RSC2 (Chromatin structure-remodeling complex subunit RSC2), Saccharomyces cerevisiae

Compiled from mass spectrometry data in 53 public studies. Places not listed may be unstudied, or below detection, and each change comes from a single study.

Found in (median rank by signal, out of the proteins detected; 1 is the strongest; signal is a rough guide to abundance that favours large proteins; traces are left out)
* cultured cells: rank 1700 of 3700 (43 studies, middle half 1400 to 2100)

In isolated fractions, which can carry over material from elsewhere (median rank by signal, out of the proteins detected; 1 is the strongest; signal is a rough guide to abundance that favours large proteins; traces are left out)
* cultured cells, chromatin: rank 160 of 4300 (2 studies, 56 to 260)
* cultured cells, nucleus: rank 220 of 3400 (1 study)
* cultured cells, insoluble fraction: rank 840 of 3300 (1 study)
* cultured cells, 24,000 g pellet: rank 940 of 3400 (1 study)
* cultured cells, 3,000 g pellet: rank 1100 of 3900 (1 study)
* cultured cells, 1,000 g pellet: rank 1100 of 3900 (1 study)
* cultured cells, 6,000 g pellet: rank 1200 of 4000 (1 study)

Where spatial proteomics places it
* nucleus: yeast cells

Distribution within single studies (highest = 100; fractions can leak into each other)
* fractions of cultured cells: 3,000 g pellet 100, 1,000 g pellet 92, 6,000 g pellet 74, 24,000 g pellet 70, down to 78,000 g pellet 44

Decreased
* rpn4 deletion vs wild type, both untreated — wild-type Saccharomyces cerevisiae cells grown in SCD medium — 1.7x (n=4)
* 46 °C for 30 min vs 25 °C — soluble fraction of Saccharomyces cerevisiae cultures — quantified only in 25 °C (n=3)
* Zeocin vs untreated, in wild-type cells — chromatin fraction of alpha-factor G1-arrested Saccharomyces cerevisiae cells — 3.1x (n=3)
* Hsf1 depletion with Msn2/Msn4 deletion vs wild type, at 42 °C for 60 min — Saccharomyces cerevisiae cells — 3.4x (n=3)
* ethanol vs glucose as carbon source, wild type — Saccharomyces cerevisiae cells — 2.4x (n=4)
* prior heat shock vs no heat shock, 1 h glucose starvation — haploid Saccharomyces cerevisiae cells grown in SCD medium — 1.5x (n=4)

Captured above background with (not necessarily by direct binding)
* Sgo1-6His-3Flag pull-down vs untagged control — affinity purifications of Sgo1-6His-3Flag from Saccharomyces cerevisiae cells arrested in benomyl vs affinity purifications from Saccharomyces cerevisiae cells arrested in benomyl — quantified only in wild-type Sgo1 (n=3)
* Prp43-TAP pull-down vs untagged control pull-down — TAP pull-downs from Saccharomyces cerevisiae BY4741 cells grown in YPD — quantified only in Prp43-TAP (n=4)

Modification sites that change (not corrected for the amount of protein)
* S245 phosphorylation (Q06488): nitrogen starvation vs exponential growth, wild type — Saccharomyces cerevisiae wild-type cells grown in synthetic dextrose complete medium — 2.9x higher (n=6)
* S247 phosphorylation (Q06488): nitrogen starvation vs exponential growth, wild type — Saccharomyces cerevisiae wild-type cells grown in synthetic dextrose complete medium — 2.1x higher (n=6)
* S619 phosphorylation (Q06488): rim15 deletion vs wild type, both treated with rapamycin for 1 h — Saccharomyces cerevisiae cells grown in synthetic dextrose complete medium — 2.2x higher (n=3)
* S648 phosphorylation (Q06488): nitrogen starvation vs exponential growth, wild type — Saccharomyces cerevisiae wild-type cells grown in synthetic dextrose complete medium — 2x lower (n=6)
* S678 phosphorylation (Q06488): rapamycin for 1 h vs untreated, in npr1 deletion cells — Saccharomyces cerevisiae cells grown in synthetic dextrose complete medium — 2.3x higher (n=3)
* S678 phosphorylation (Q06488): PKA inhibitor vs untreated, in exponential growth — Saccharomyces cerevisiae cells grown in SD medium — 5.7x higher (n=3)
* S678 phosphorylation (Q06488): nitrogen starvation vs exponential growth, wild type — Saccharomyces cerevisiae wild-type cells grown in synthetic dextrose complete medium — 2.9x higher (n=6)
* S678 phosphorylation (Q06488): starvation vs exponential growth — Saccharomyces cerevisiae BY4741 cells — 3.3x higher (n=2)
* S682 phosphorylation (Q06488): rapamycin for 1 h vs untreated, in npr1 deletion cells — Saccharomyces cerevisiae cells grown in synthetic dextrose complete medium — 2.1x higher (n=3)
* S682 phosphorylation (Q06488): 8 days of starvation vs exponential growth, both untreated — Saccharomyces cerevisiae cells grown in SD medium — 2.3x lower (n=3)
* S682 phosphorylation (Q06488): heat shock vs exponential growth, both untreated — Saccharomyces cerevisiae cells grown in SD medium — 2.4x lower (n=3)
* S682 phosphorylation (Q06488): nitrogen starvation vs exponential growth, wild type — Saccharomyces cerevisiae wild-type cells grown in synthetic dextrose complete medium — 3.3x higher (n=6)
* T243 phosphorylation (Q06488): rim15 deletion vs wild type, both treated with rapamycin for 1 h — Saccharomyces cerevisiae cells grown in synthetic dextrose complete medium — 2.5x lower (n=3)
* T243 phosphorylation (Q06488): rapamycin for 1 h vs untreated, in npr1 deletion cells — Saccharomyces cerevisiae cells grown in synthetic dextrose complete medium — 3.9x higher (n=3)
* T243 phosphorylation (Q06488): PKA inhibitor vs untreated, in exponential growth — Saccharomyces cerevisiae cells grown in SD medium — 3.6x higher (n=3)
* T243 phosphorylation (Q06488): 8 days of starvation vs exponential growth, both untreated — Saccharomyces cerevisiae cells grown in SD medium — 4.3x higher (n=3)
* T243 phosphorylation (Q06488): heat shock vs exponential growth, both untreated — Saccharomyces cerevisiae cells grown in SD medium — 2.1x lower (n=3)
* T243 phosphorylation (Q06488): nitrogen starvation vs exponential growth, wild type — Saccharomyces cerevisiae wild-type cells grown in synthetic dextrose complete medium — 3.2x higher (n=6)
* T243 phosphorylation (Q06488): starvation vs exponential growth — Saccharomyces cerevisiae BY4741 cells — 8.5x higher (n=2)
* T249 phosphorylation (Q06488): rapamycin for 1 h vs untreated, in npr1 deletion cells — Saccharomyces cerevisiae cells grown in synthetic dextrose complete medium — 3.2x higher (n=3)
* T249 phosphorylation (Q06488): PKA inhibitor vs untreated, in exponential growth — Saccharomyces cerevisiae cells grown in SD medium — 5.8x higher (n=3)
* T249 phosphorylation (Q06488): 8 days of starvation vs exponential growth, both untreated — Saccharomyces cerevisiae cells grown in SD medium — 4.6x higher (n=3)
* T249 phosphorylation (Q06488): nitrogen starvation vs exponential growth, wild type — Saccharomyces cerevisiae wild-type cells grown in synthetic dextrose complete medium — 1.6x higher (n=6)
* T249 phosphorylation (Q06488): starvation vs exponential growth — Saccharomyces cerevisiae BY4741 cells — 18x higher (n=2)